**Zymomonas mobilis ZMO1304, YbjN domain-containing protein**

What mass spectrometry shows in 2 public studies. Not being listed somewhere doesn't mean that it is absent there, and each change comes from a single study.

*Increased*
oxygen exposure for 120 min vs anaerobic time zero — Zymomonas mobilis ZM4 cultures in minimal glucose medium — 1.5-fold (n=3)

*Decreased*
ammonium-limited shift to N2 fixation (2 h) vs ammonium-replete control at 2 h — anaerobic minimal-medium cultures of Zymomonas mobilis ZM4 grown on glucose — 3.3-fold (n=2)
6 h vs first sample during ammonium-limited shift to N2 fixation — anaerobic minimal-medium cultures of Zymomonas mobilis ZM4 grown on glucose — 2.4-fold (n=3)